CAND2, Cullin associated and neddylation dissociated 2 (putative) in Sus scrofa

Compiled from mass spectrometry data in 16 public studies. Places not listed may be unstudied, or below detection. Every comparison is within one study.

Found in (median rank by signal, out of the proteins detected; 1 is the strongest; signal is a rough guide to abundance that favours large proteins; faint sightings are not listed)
• skeletal muscle — #470 of 1900 (2 studies, 390 to 540)
• left atrium — #900 of 5200 (1 study)
• longissimus dorsi muscle — #890 of 5100 (1 study)
• right atrium — #1100 of 5200 (1 study)
• left ventricle — #1100 of 5000 (1 study)
• right ventricle — #1100 of 5000 (1 study)
• heart — #650 of 1400 (1 study)
• caudate nucleus — #1400 of 5100 (1 study)
• heart left ventricle — #1300 of 3500 (1 study)
• cerebral cortex — #1500 of 4600 (1 study)
• granulosa cells — #1400 of 3700 (2 studies, 680 to 2100)
• heart — #1200 of 2400 (1 study)
• pancreas — #2000 of 6500 (2 studies, 1400 to 2500)
• fermented sausage (Sus scrofa with Lactococcus lactis) — #1100 of 1900 (1 study)
• artery — #1400 of 2100 (1 study)
• liver — #3100 of 5600 (1 study)
• endometrium — #3400 of 5100 (1 study)

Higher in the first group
• 6 months vs 0 months old, large-body Lijiang pigs [longissimus dorsi muscle of large-body Lijiang pigs]: 3.4x (n=3)
• 6 months vs 0 months old, small-body Lijiang pigs [longissimus dorsi muscle of small-body Lijiang pigs]: 3x (n=3)

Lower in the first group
• born to hyperglycemic mothers vs born to normoglycemic mothers [liver of 3-day-old wild-type piglets]: 2.1x (n=9)
• Duchenne muscular dystrophy model (DMD exon 52 deletion) vs wild type [skeletal muscle (tibialis cranialis) of 3.5-month-old pigs]: 1.5x (n=3)